**Bos taurus Angio-associated migratory cell protein (AAMP) [Q3SZK1]**

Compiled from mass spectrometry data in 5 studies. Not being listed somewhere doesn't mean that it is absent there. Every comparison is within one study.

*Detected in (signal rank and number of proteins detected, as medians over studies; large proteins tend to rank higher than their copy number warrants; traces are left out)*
  myoblasts; #1500 of 4800 (1 study)
  MDBK cells (Bos taurus with Caprine alphaherpesvirus 1); #1800 of 3100 (1 study)
  MDBK cells; #1900 of 3100 (1 study)
  granulosa cells; #2700 of 4100 (1 study)
  testis; #2900 of 4400 (1 study)
  kidney; #3400 of 5200 (1 study)